Coiled-coil domain containing 180 (Ccdc180), Mus musculus

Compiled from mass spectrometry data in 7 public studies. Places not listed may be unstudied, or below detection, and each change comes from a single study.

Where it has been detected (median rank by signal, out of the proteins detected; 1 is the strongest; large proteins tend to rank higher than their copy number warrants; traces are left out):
• quadriceps muscle | rank 89 of 4000 (1 study)
• forearm bone | rank 700 of 6400 (1 study)
• femur | rank 930 of 6200 (1 study)
• cardiomyocytes | rank 460 of 910 (1 study)
• sperm | rank 2400 of 4600 (2 studies, 2100 to 2700)
• bone marrow inflammatory monocytes | rank 2900 of 6700 (1 study)

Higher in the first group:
• anti-CD40 (40 h) vs naive, in B cells purified from lymph nodes of adult C57BL/6 mice: quantified only in CD40 (n=3)
• anti-IgM + anti-CD40 + IL-4 (40 h) vs naive, in B cells purified from lymph nodes of adult C57BL/6 mice: quantified only in IgM + CD40 + IL-4 (n=3)